Arabidopsis thaliana GC1 (Epimerase family protein SDR39U1 homolog, chloroplastic) [Q9SJU9]

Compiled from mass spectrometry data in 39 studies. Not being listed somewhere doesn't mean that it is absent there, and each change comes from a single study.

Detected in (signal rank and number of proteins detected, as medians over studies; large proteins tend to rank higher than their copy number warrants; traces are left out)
leaf	#1100 of 3100 (7 studies, 760 to 2500)
rosette	#1200 of 3100 (4 studies, 820 to 1700)
seedling	#1600 of 4800 (12 studies, middle half 1300 to 2300)
shoot	#1800 of 4400 (5 studies, 1100 to 3000)
seedling (Arabidopsis thaliana with Actinacidiphila cocklensis)	#1400 of 2400 (1 study)
whole plant	#2000 of 4500 (4 studies, 960 to 4000)
seedling (Arabidopsis thaliana with Actinacidiphila bryophytorum)	#1400 of 2400 (1 study)
cell suspension culture	#3100 of 4800 (1 study)
root	#4000 of 7600 (3 studies, 3600 to 4200)
seed	#4700 of 7800 (1 study)

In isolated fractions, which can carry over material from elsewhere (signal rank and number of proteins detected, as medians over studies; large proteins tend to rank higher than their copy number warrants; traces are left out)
leaf, thylakoid membranes	#550 of 2000 (1 study)
chloroplasts	#940 of 3700 (1 study)
seed, monosomes	#1500 of 6300 (1 study)

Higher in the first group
carbon starvation vs control with carbon — Arabidopsis thaliana Col-0 plants — 1.7x (n=4)

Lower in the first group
imbibed (48 h) vs after-ripened seeds, monosomal fraction — seeds of Arabidopsis thaliana accession Col-0 — 5.3x (n=3)
imbibed (48 h) vs after-ripened seeds, monosomal fraction — seeds of Arabidopsis thaliana accession Cvi-0 — 4x (n=3)
Cvi-0 vs Col-0, imbibed seeds, polysomal fraction — seeds of Arabidopsis thaliana accession Cvi-0 vs seeds of Arabidopsis thaliana accession Col-0 — 2.2x (n=3)
24 h white light vs 0 h (etiolated) — whole seedlings of Arabidopsis thaliana Col-0 grown 3 days in the dark — 1.8x (n=3)
72 h white light vs 0 h (etiolated) — whole seedlings of Arabidopsis thaliana Col-0 grown 3 days in the dark — 2.8x (n=3)
96 h white light vs 0 h (etiolated) — whole seedlings of Arabidopsis thaliana Col-0 grown 3 days in the dark — 2.6x (n=3)
lincomycin vs untreated, in Col-0 — 6-day-old Arabidopsis thaliana Col-0 seedlings — 4.9x (n=3)
lincomycin vs untreated, in gun1-102 mutant — 6-day-old Arabidopsis thaliana gun1-102 mutant seedlings — 2.8x (n=3)
nitrogen starvation vs control with nitrogen — Arabidopsis thaliana Col-0 plants — 1.5x (n=4)

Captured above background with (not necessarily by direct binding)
SWI3D-YFP pull-down vs YFP-only control — anti-GFP pull-downs from three-week-old Arabidopsis thaliana plants — quantified only in SWI3D bait (n=3)